**Stool metabolites in iron-loaded mice after 11 Gy whole-body irradiation versus no irradiation**

Iron overload was induced in mice with repeated intravenous iron dextran infusions, modelling patients who receive many blood transfusions. The animals were then exposed to 11 Gy of caesium-137 gamma rays in two fractions three hours apart, or left unirradiated, and their stool was extracted for metabolomics. Radiation at this level ablates the bone marrow and damages the gut lining, and it can alter the gut microbiota that shape stool chemistry.

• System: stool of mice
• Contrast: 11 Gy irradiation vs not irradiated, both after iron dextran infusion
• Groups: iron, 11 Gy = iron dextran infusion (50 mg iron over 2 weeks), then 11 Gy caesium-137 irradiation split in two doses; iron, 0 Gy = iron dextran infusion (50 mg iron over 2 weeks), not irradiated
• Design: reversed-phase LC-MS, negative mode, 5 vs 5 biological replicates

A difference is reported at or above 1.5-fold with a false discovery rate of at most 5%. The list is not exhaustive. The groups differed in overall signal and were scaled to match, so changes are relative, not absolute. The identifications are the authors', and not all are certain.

Of 96 compounds compared, 7 were higher and 8 lower in “iron, 11 Gy” than in “iron, 0 Gy”.

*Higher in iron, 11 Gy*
Compound	Fold
Docosapentaenoic acid	5.9×
Biliverdin	4.7×
3D-(3,5/4)-Trihydroxycyclohexane-1,2-dione	4×
Serotonin	4×
Sphinganine 1-phosphate	3.2×
Kynurenine	2.8×
Dihomo-gamma-linolenic acid	2.7×

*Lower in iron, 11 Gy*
Metabolite	Fold
Quinolinic acid	16×
dTMP	9.9×
Taurine	9.6×
5-Hydroxyindoleacetic acid	8.7×
Ascorbic acid	4.9×
Dehydroascorbic acid	3.5×
Lactic acid	3.5×
Ribose 1-phosphate	2.3×

Tryptophan metabolism shifts in several directions: serotonin and kynurenine are higher, while quinolinic acid and the serotonin breakdown product 5-hydroxyindoleacetate are lower. Polyunsaturated fatty acids such as docosapentaenoic and dihomo-gamma-linolenic acid rise, whereas taurine, ascorbate and dehydroascorbate fall. Biliverdin, a heme degradation product, is raised; this may partly reflect bleeding into the gut after radiation injury.